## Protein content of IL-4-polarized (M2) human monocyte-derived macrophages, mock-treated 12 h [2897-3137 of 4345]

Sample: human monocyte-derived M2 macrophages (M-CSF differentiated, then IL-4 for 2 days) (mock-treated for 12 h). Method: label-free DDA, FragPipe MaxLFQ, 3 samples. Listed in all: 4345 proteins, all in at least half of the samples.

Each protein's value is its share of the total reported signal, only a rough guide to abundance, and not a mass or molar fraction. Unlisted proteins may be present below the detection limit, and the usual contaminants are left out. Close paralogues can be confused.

| Rank | Gene name | Name | Share (ppm) | Detected in |
| --- | --- | --- | --- | --- |
| 2897 | NUP214 | Nuclear pore complex protein Nup214 | 23 | 3/3 |
| 2898 | ZFYVE26 | Zinc finger FYVE domain-containing protein 26 | 23 | 3/3 |
| 2899 | PGPEP1 | Pyroglutamyl-peptidase 1 | 23 | 3/3 |
| 2900 | NDUFA12 | NADH dehydrogenase [ubiquinone] 1 alpha subcomplex subunit 12 | 23 | 3/3 |
| 2901 | LYPLA1 | Acyl-protein thioesterase 1 | 23 | 3/3 |
| 2902 | PBXIP1 | Pre-B-cell leukemia transcription factor-interacting protein 1 | 23 | 3/3 |
| 2903 | CHMP1A | Charged multivesicular body protein 1a | 23 | 3/3 |
| 2904 | SNTB2 | Beta-2-syntrophin | 23 | 3/3 |
| 2905 | WDR82 | WD repeat-containing protein 82 | 23 | 3/3 |
| 2906 | ECHDC3 | Enoyl-CoA hydratase domain-containing protein 3, mitochondrial | 23 | 3/3 |
| 2907 | EXOC8 | Exocyst complex component 8 | 23 | 3/3 |
| 2908 | EHHADH | Peroxisomal bifunctional enzyme | 23 | 3/3 |
| 2909 | MCEMP1 | Mast cell-expressed membrane protein 1 | 23 | 3/3 |
| 2910 | MPHOSPH10 | U3 small nucleolar ribonucleoprotein protein MPP10 | 23 | 3/3 |
| 2911 | NRBF2 | Nuclear receptor-binding factor 2 | 23 | 3/3 |
| 2912 | IFI35 | Interferon-induced 35 kDa protein | 23 | 3/3 |
| 2913 | RPS6KA3 | Ribosomal protein S6 kinase alpha-3 | 23 | 3/3 |
| 2914 | BLOC1S4 | Biogenesis of lysosome-related organelles complex 1 subunit 4 | 23 | 3/3 |
| 2915 | TP53RK | EKC/KEOPS complex subunit TP53RK | 23 | 3/3 |
| 2916 | NUP153 | Nuclear pore complex protein Nup153 | 23 | 3/3 |
| 2917 | SLC43A3 | Equilibrative nucleobase transporter 1 | 23 | 3/3 |
| 2918 | THEM6 | Protein THEM6 | 23 | 3/3 |
| 2919 | GUK1 | Guanylate kinase | 23 | 3/3 |
| 2920 | RING1 | E3 ubiquitin-protein ligase RING1 | 23 | 3/3 |
| 2921 | GAK | Cyclin-G-associated kinase | 23 | 3/3 |
| 2922 | MYO1D | Unconventional myosin-Id | 23 | 3/3 |
| 2923 | NUP107 | Nuclear pore complex protein Nup107 | 23 | 3/3 |
| 2924 | PLAA | Phospholipase A-2-activating protein | 23 | 3/3 |
| 2925 | GSK3B | Glycogen synthase kinase-3 beta | 23 | 3/3 |
| 2926 | ARHGEF11 | Rho guanine nucleotide exchange factor 11 | 23 | 3/3 |
| 2927 | MTHFR | Methylenetetrahydrofolate reductase (NADPH) | 23 | 3/3 |
| 2928 | DCTN5 | Dynactin subunit 5 | 22 | 3/3 |
| 2929 | FARSB | Phenylalanine--tRNA ligase beta subunit | 22 | 3/3 |
| 2930 | AHCYL2 | Adenosylhomocysteinase 3 | 22 | 3/3 |
| 2931 | THOC1 | THO complex subunit 1 | 22 | 3/3 |
| 2932 | SURF6 | Surfeit locus protein 6 | 22 | 3/3 |
| 2933 | PPP1R21 | Protein phosphatase 1 regulatory subunit 21 | 22 | 3/3 |
| 2934 | CBL | E3 ubiquitin-protein ligase CBL | 22 | 3/3 |
| 2935 | BLOC1S3 | Biogenesis of lysosome-related organelles complex 1 subunit 3 | 22 | 3/3 |
| 2936 | GCDH | Glutaryl-CoA dehydrogenase, mitochondrial | 22 | 3/3 |
| 2937 | SDC2 | Syndecan-2 | 22 | 3/3 |
| 2938 | CAVIN2 | Caveolae-associated protein 2 | 22 | 3/3 |
| 2939 | CSTF1 | Cleavage stimulation factor subunit 1 | 22 | 3/3 |
| 2940 | BMP2K | BMP-2-inducible protein kinase | 22 | 3/3 |
| 2941 | NEK9 | Serine/threonine-protein kinase Nek9 | 22 | 3/3 |
| 2942 | LRCH4 | Leucine-rich repeat and calponin homology domain-containing protein 4 | 22 | 3/3 |
| 2943 | FLVCR2 | Choline/ethanolamine transporter FLVCR2 | 22 | 2/3 |
| 2944 | PFKM | ATP-dependent 6-phosphofructokinase, muscle type | 22 | 3/3 |
| 2945 | PATL1 | Protein PAT1 homolog 1 | 22 | 3/3 |
| 2946 | TRIM4 | E3 ubiquitin-protein ligase TRIM4 | 22 | 3/3 |
| 2947 | USP24 | Ubiquitin carboxyl-terminal hydrolase 24 | 22 | 3/3 |
| 2948 | CBX1 | Chromobox protein homolog 1 | 22 | 2/3 |
| 2949 | MRPS30 | Large ribosomal subunit protein mL65 | 22 | 3/3 |
| 2950 | RNMT | mRNA cap guanine-N(7) methyltransferase | 22 | 3/3 |
| 2951 | ATP2C1 | Calcium-transporting ATPase type 2C member 1 | 22 | 3/3 |
| 2952 | GBP5 | Guanylate-binding protein 5 | 22 | 2/3 |
| 2953 | TMPPE | Transmembrane protein with metallophosphoesterase domain | 22 | 3/3 |
| 2954 | SMNDC1 | Survival of motor neuron-related-splicing factor 30 | 22 | 3/3 |
| 2955 | NDRG1 | Protein NDRG1 | 22 | 3/3 |
| 2956 | SMPD2 | Sphingomyelin phosphodiesterase 2 | 22 | 3/3 |
| 2957 | OGT | UDP-N-acetylglucosamine--peptide N-acetylglucosaminyltransferase 110 kDa subunit | 22 | 3/3 |
| 2958 | PDK3 | [Pyruvate dehydrogenase (acetyl-transferring)] kinase isozyme 3, mitochondrial | 22 | 3/3 |
| 2959 | SETD3 | Actin-histidine N-methyltransferase | 22 | 3/3 |
| 2960 | TSC1 | Hamartin | 22 | 3/3 |
| 2961 | PITHD1 | PITH domain-containing protein 1 | 22 | 3/3 |
| 2962 | CNOT6L | CCR4-NOT transcription complex subunit 6-like | 22 | 2/3 |
| 2963 | NUBP1 | Cytosolic Fe-S cluster assembly factor NUBP1 | 22 | 3/3 |
| 2964 | CD4 | T-cell surface glycoprotein CD4 | 22 | 3/3 |
| 2965 | PEX3 | Peroxisomal biogenesis factor 3 | 22 | 3/3 |
| 2966 | UBE2M | NEDD8-conjugating enzyme Ubc12 | 22 | 3/3 |
| 2967 | TRAPPC8 | Trafficking protein particle complex subunit 8 | 22 | 3/3 |
| 2968 | SELENON | Selenoprotein N | 22 | 3/3 |
| 2969 | MRPL1 | Large ribosomal subunit protein uL1m | 22 | 3/3 |
| 2970 | PRPF31 | U4/U6 small nuclear ribonucleoprotein Prp31 | 22 | 3/3 |
| 2971 | BDH1 | D-beta-hydroxybutyrate dehydrogenase, mitochondrial | 22 | 3/3 |
| 2972 | MARK2 | Serine/threonine-protein kinase MARK2 | 22 | 3/3 |
| 2973 | CCDC90B | Coiled-coil domain-containing protein 90B, mitochondrial | 22 | 3/3 |
| 2974 | DNAJA3 | DnaJ homolog subfamily A member 3, mitochondrial | 22 | 3/3 |
| 2975 | SLC5A3 | Sodium/myo-inositol cotransporter | 22 | 3/3 |
| 2976 | NADK2 | NAD kinase 2, mitochondrial | 22 | 3/3 |
| 2977 | ADISSP | Adipose-secreted signaling protein | 22 | 2/3 |
| 2978 | FIBP | Acidic fibroblast growth factor intracellular-binding protein | 22 | 3/3 |
| 2979 | MRTO4 | mRNA turnover protein 4 homolog | 22 | 3/3 |
| 2980 | GLRX5 | Glutaredoxin-related protein 5, mitochondrial | 22 | 3/3 |
| 2981 | CELF1 | CUGBP Elav-like family member 1 | 22 | 3/3 |
| 2982 | MTREX | Exosome RNA helicase MTR4 | 22 | 3/3 |
| 2983 | PCNA | Proliferating cell nuclear antigen | 22 | 3/3 |
| 2984 | CCZ1B | Vacuolar fusion protein CCZ1 homolog B | 22 | 3/3 |
| 2985 | TEX2 | Testis-expressed protein 2 | 22 | 3/3 |
| 2986 | HCFC1 | Host cell factor 1 | 22 | 3/3 |
| 2987 | TOR3A | Torsin-3A | 22 | 3/3 |
| 2988 | SYNJ1 | Synaptojanin-1 | 22 | 3/3 |
| 2989 | SAFB2 | Scaffold attachment factor B2 | 22 | 3/3 |
| 2990 | PARP12 | Protein mono-ADP-ribosyltransferase PARP12 | 22 | 3/3 |
| 2991 | DECR2 | Peroxisomal 2,4-dienoyl-CoA reductase [(3E)-enoyl-CoA-producing] | 21 | 3/3 |
| 2992 | AMPD3 | AMP deaminase 3 | 21 | 3/3 |
| 2993 | QKI | KH domain-containing RNA-binding protein QKI | 21 | 3/3 |
| 2994 | SIRPB1 | Signal-regulatory protein beta-1 | 21 | 3/3 |
| 2995 | ZNF638 | Zinc finger protein 638 | 21 | 3/3 |
| 2996 | VPS28 | Vacuolar protein sorting-associated protein 28 homolog | 21 | 3/3 |
| 2997 | PAK1 | Serine/threonine-protein kinase PAK 1 | 21 | 3/3 |
| 2998 | MRPS31 | Small ribosomal subunit protein mS31 | 21 | 3/3 |
| 2999 | RRP9 | U3 small nucleolar RNA-interacting protein 2 | 21 | 3/3 |
| 3000 | ASL | Argininosuccinate lyase | 21 | 3/3 |
| 3001 | HACD2 | Very-long-chain (3R)-3-hydroxyacyl-CoA dehydratase 2 | 21 | 3/3 |
| 3002 | MGAT2 | Alpha-1,6-mannosyl-glycoprotein 2-beta-N-acetylglucosaminyltransferase | 21 | 3/3 |
| 3003 | MRPS18B | Small ribosomal subunit protein mS40 | 21 | 3/3 |
| 3004 | RAB33B | Ras-related protein Rab-33B | 21 | 3/3 |
| 3005 | SDS | L-serine dehydratase/L-threonine deaminase | 21 | 3/3 |
| 3006 | ALAD | Delta-aminolevulinic acid dehydratase | 21 | 3/3 |
| 3007 | MYG1 | MYG1 exonuclease | 21 | 3/3 |
| 3008 | PRPF4 | U4/U6 small nuclear ribonucleoprotein Prp4 | 21 | 3/3 |
| 3009 | SLC25A40 | Mitochondrial glutathione transporter SLC25A40 | 21 | 3/3 |
| 3010 | ARRDC1 | Arrestin domain-containing protein 1 | 21 | 3/3 |
| 3011 | TBC1D5 | TBC1 domain family member 5 | 21 | 3/3 |
| 3012 | DNAJC1 | DnaJ homolog subfamily C member 1 | 21 | 3/3 |
| 3013 | PARP10 | Protein mono-ADP-ribosyltransferase PARP10 | 21 | 3/3 |
| 3014 | ARMC1 | Armadillo repeat-containing protein 1 | 21 | 3/3 |
| 3015 | CLASP2 | CLIP-associating protein 2 | 21 | 3/3 |
| 3016 | PDCL3 | Phosducin-like protein 3 | 21 | 3/3 |
| 3017 | RFT1 | Man(5)GlcNAc(2)-PP-dolichol translocation protein RFT1 | 21 | 3/3 |
| 3018 | HSBP1 | Heat shock factor-binding protein 1 | 21 | 3/3 |
| 3019 | TBK1 | Serine/threonine-protein kinase TBK1 | 21 | 3/3 |
| 3020 | PEF1 | Peflin | 21 | 2/3 |
| 3021 | LRMDA | Leucine-rich melanocyte differentiation-associated protein | 21 | 3/3 |
| 3022 | FAM91A1 | Protein FAM91A1 | 21 | 3/3 |
| 3023 | PPP6R1 | Serine/threonine-protein phosphatase 6 regulatory subunit 1 | 21 | 3/3 |
| 3024 | TXNRD2 | Thioredoxin reductase 2, mitochondrial | 21 | 3/3 |
| 3025 | CRELD1 | Protein disulfide isomerase CRELD1 | 21 | 3/3 |
| 3026 | RRP1 | Ribosomal RNA processing protein 1 homolog A | 21 | 3/3 |
| 3027 | SDSL | Serine dehydratase-like | 21 | 3/3 |
| 3028 | NDRG3 | Protein NDRG3 | 21 | 3/3 |
| 3029 | PIP4P2 | Type 2 phosphatidylinositol 4,5-bisphosphate 4-phosphatase | 21 | 3/3 |
| 3030 | TRAF3IP3 | TRAF3-interacting JNK-activating modulator | 21 | 3/3 |
| 3031 | PPP6R2 | Serine/threonine-protein phosphatase 6 regulatory subunit 2 | 21 | 3/3 |
| 3032 | MRPL39 | Large ribosomal subunit protein mL39 | 21 | 3/3 |
| 3033 | TRIP10 | Cdc42-interacting protein 4 | 21 | 3/3 |
| 3034 | MFAP1 | Microfibrillar-associated protein 1 | 21 | 3/3 |
| 3035 | RDH14 | Retinol dehydrogenase 14 | 21 | 3/3 |
| 3036 | SLC25A29 | Mitochondrial basic amino acids transporter | 21 | 3/3 |
| 3037 | NOL6 | Nucleolar protein 6 | 21 | 3/3 |
| 3038 | TRAPPC13 | Trafficking protein particle complex subunit 13 | 21 | 3/3 |
| 3039 | MRPS2 | Small ribosomal subunit protein uS2m | 21 | 3/3 |
| 3040 | EFL1 | Elongation factor-like GTPase 1 | 21 | 3/3 |
| 3041 | SMARCE1 | SWI/SNF-related matrix-associated actin-dependent regulator of chromatin subfamily E member 1 | 21 | 3/3 |
| 3042 | COMMD7 | COMM domain-containing protein 7 | 21 | 3/3 |
| 3043 | SPTLC2 | Serine palmitoyltransferase 2 | 21 | 3/3 |
| 3044 | NUP205 | Nuclear pore complex protein Nup205 | 21 | 3/3 |
| 3045 | DNAJC7 | DnaJ homolog subfamily C member 7 | 21 | 3/3 |
| 3046 | GRK2 | Beta-adrenergic receptor kinase 1 | 20 | 3/3 |
| 3047 | OSCAR | Osteoclast-associated immunoglobulin-like receptor | 20 | 3/3 |
| 3048 | ARHGEF10L | Rho guanine nucleotide exchange factor 10-like protein | 20 | 3/3 |
| 3049 | GAR1 | H/ACA ribonucleoprotein complex subunit 1 | 20 | 3/3 |
| 3050 | CUL1 | Cullin-1 | 20 | 3/3 |
| 3051 | RRP1B | Ribosomal RNA processing protein 1 homolog B | 20 | 3/3 |
| 3052 | UNC13D | Protein unc-13 homolog D | 20 | 3/3 |
| 3053 | PTK2B | Protein-tyrosine kinase 2-beta | 20 | 3/3 |
| 3054 | PLPBP | Pyridoxal phosphate homeostasis protein | 20 | 3/3 |
| 3055 | ALG12 | Dol-P-Man:Man(7)GlcNAc(2)-PP-Dol alpha-1,6-mannosyltransferase | 20 | 2/3 |
| 3056 | RCOR1 | REST corepressor 1 | 20 | 3/3 |
| 3057 | NIP7 | 60S ribosome subunit biogenesis protein NIP7 homolog | 20 | 3/3 |
| 3058 | DDX47 | Probable ATP-dependent RNA helicase DDX47 | 20 | 3/3 |
| 3059 | CSTF2 | Cleavage stimulation factor subunit 2 | 20 | 3/3 |
| 3060 | TRIM3 | Tripartite motif-containing protein 3 | 20 | 3/3 |
| 3061 | TRAPPC9 | Trafficking protein particle complex subunit 9 | 20 | 3/3 |
| 3062 | MRPS27 | Small ribosomal subunit protein mS27 | 20 | 3/3 |
| 3063 | EML2 | Echinoderm microtubule-associated protein-like 2 | 20 | 3/3 |
| 3064 | SLC35E1 | Solute carrier family 35 member E1 | 20 | 3/3 |
| 3065 | SCAF4 | SR-related and CTD-associated factor 4 | 20 | 3/3 |
| 3066 | ATG9A | Autophagy-related protein 9A | 20 | 3/3 |
| 3067 | MYCBP | c-Myc-binding protein | 20 | 3/3 |
| 3068 | KGD4 | Alpha-ketoglutarate dehydrogenase component 4 | 20 | 2/3 |
| 3069 | GNPAT | Dihydroxyacetone phosphate acyltransferase | 20 | 3/3 |
| 3070 | AP1G2 | AP-1 complex subunit gamma-like 2 | 20 | 3/3 |
| 3071 | VIPAS39 | Spermatogenesis-defective protein 39 homolog | 20 | 3/3 |
| 3072 | UGDH | UDP-glucose 6-dehydrogenase | 20 | 3/3 |
| 3073 | TPRKB | EKC/KEOPS complex subunit TPRKB | 20 | 3/3 |
| 3074 | TMEM106A | Transmembrane protein 106A | 20 | 3/3 |
| 3075 | BSCL2 | Seipin | 20 | 3/3 |
| 3076 | SNX29 | Sorting nexin-29 | 20 | 3/3 |
| 3077 | ELP1 | Elongator complex protein 1 | 20 | 3/3 |
| 3078 | BECN1 | Beclin-1 | 20 | 3/3 |
| 3079 | SLC12A7 | Solute carrier family 12 member 7 | 20 | 3/3 |
| 3080 | CDC42BPB | Serine/threonine-protein kinase MRCK beta | 20 | 3/3 |
| 3081 | DENND4B | DENN domain-containing protein 4B | 20 | 3/3 |
| 3082 | TRIP12 | E3 ubiquitin-protein ligase TRIP12 | 20 | 3/3 |
| 3083 | PPIP5K2 | Inositol hexakisphosphate and diphosphoinositol-pentakisphosphate kinase 2 | 20 | 3/3 |
| 3084 | ABCG2 | Broad substrate specificity ATP-binding cassette transporter ABCG2 | 20 | 3/3 |
| 3085 | SELENOS | Selenoprotein S | 20 | 3/3 |
| 3086 | SPINT2 | Kunitz-type protease inhibitor 2 | 20 | 3/3 |
| 3087 | YIPF6 | Protein YIPF6 | 20 | 3/3 |
| 3088 | EIF4G3 | Eukaryotic translation initiation factor 4 gamma 3 | 20 | 3/3 |
| 3089 | TMEM167B | Protein kish-B | 20 | 3/3 |
| 3090 | SF3B5 | Splicing factor 3B subunit 5 | 20 | 3/3 |
| 3091 | TIAL1 | Nucleolysin TIAR | 20 | 3/3 |
| 3092 | HSPA13 | Heat shock 70 kDa protein 13 | 20 | 3/3 |
| 3093 | CARD9 | Caspase recruitment domain-containing protein 9 | 20 | 3/3 |
| 3094 | NOLC1 | Nucleolar and coiled-body phosphoprotein 1 | 20 | 3/3 |
| 3095 | LDAH | Lipid droplet-associated hydrolase | 20 | 3/3 |
| 3096 | DNAJB12 | DnaJ homolog subfamily B member 12 | 20 | 3/3 |
| 3097 | THOP1 | Thimet oligopeptidase | 20 | 3/3 |
| 3098 | POM121C | Nuclear envelope pore membrane protein POM 121C | 20 | 3/3 |
| 3099 | ITPRID2 | Protein ITPRID2 | 20 | 3/3 |
| 3100 | VNN1 | Pantetheinase | 20 | 3/3 |
| 3101 | COPG2 | Coatomer subunit gamma-2 | 20 | 3/3 |
| 3102 | SGTA | Small glutamine-rich tetratricopeptide repeat-containing protein alpha | 20 | 3/3 |
| 3103 | TRAPPC11 | Trafficking protein particle complex subunit 11 | 20 | 3/3 |
| 3104 | PPFIBP2 | Liprin-beta-2 | 20 | 3/3 |
| 3105 | PPM1F | Protein phosphatase 1F | 20 | 3/3 |
| 3106 | PPP4C | Serine/threonine-protein phosphatase 4 catalytic subunit | 20 | 3/3 |
| 3107 | SELENOH | Selenoprotein H | 20 | 3/3 |
| 3108 | YTHDC1 | YTH domain-containing protein 1 | 20 | 3/3 |
| 3109 | COPS7B | COP9 signalosome complex subunit 7b | 20 | 3/3 |
| 3110 | CRLF3 | Cytokine receptor-like factor 3 | 20 | 3/3 |
| 3111 | PALM2AKAP2 | PALM2-AKAP2 fusion protein | 20 | 3/3 |
| 3112 | CARM1 | Histone-arginine methyltransferase CARM1 | 19 | 3/3 |
| 3113 | PRPF38B | Pre-mRNA-splicing factor 38B | 19 | 3/3 |
| 3114 | RIPK3 | Receptor-interacting serine/threonine-protein kinase 3 | 19 | 3/3 |
| 3115 | TNFAIP8L2 | Tumor necrosis factor alpha-induced protein 8-like protein 2 | 19 | 3/3 |
| 3116 | GPR84 | G-protein coupled receptor 84 | 19 | 3/3 |
| 3117 | TM7SF3 | Transmembrane 7 superfamily member 3 | 19 | 3/3 |
| 3118 | RPE | Ribulose-phosphate 3-epimerase | 19 | 2/3 |
| 3119 | RABL3 | Rab-like protein 3 | 19 | 3/3 |
| 3120 | SMC3 | Structural maintenance of chromosomes protein 3 | 19 | 3/3 |
| 3121 | LPIN1 | Phosphatidate phosphatase LPIN1 | 19 | 3/3 |
| 3122 | XPO7 | Exportin-7 | 19 | 3/3 |
| 3123 | OSBPL3 | Oxysterol-binding protein-related protein 3 | 19 | 3/3 |
| 3124 | NOC3L | Nucleolar complex protein 3 homolog | 19 | 3/3 |
| 3125 | SLC2A9 | Solute carrier family 2, facilitated glucose transporter member 9 | 19 | 3/3 |
| 3126 | RNF114 | E3 ubiquitin-protein ligase RNF114 | 19 | 3/3 |
| 3127 | CYP1B1 | Cytochrome P450 1B1 | 19 | 3/3 |
| 3128 | NAAA | N-acylethanolamine-hydrolyzing acid amidase | 19 | 3/3 |
| 3129 | MICALL1 | MICAL-like protein 1 | 19 | 3/3 |
| 3130 | RBMS1 | RNA-binding motif, single-stranded-interacting protein 1 | 19 | 3/3 |
| 3131 | MIEN1 | Migration and invasion enhancer 1 | 19 | 3/3 |
| 3132 | SRM | Spermidine synthase | 19 | 3/3 |
| 3133 | MRPL45 | Large ribosomal subunit protein mL45 | 19 | 3/3 |
| 3134 | CRYZL1 | Quinone oxidoreductase-like protein 1 | 19 | 3/3 |
| 3135 | ILKAP | Integrin-linked kinase-associated serine/threonine phosphatase 2C | 19 | 3/3 |
| 3136 | PRTN3 | Myeloblastin | 19 | 3/3 |
| 3137 | ADD3 | Gamma-adducin | 19 | 3/3 |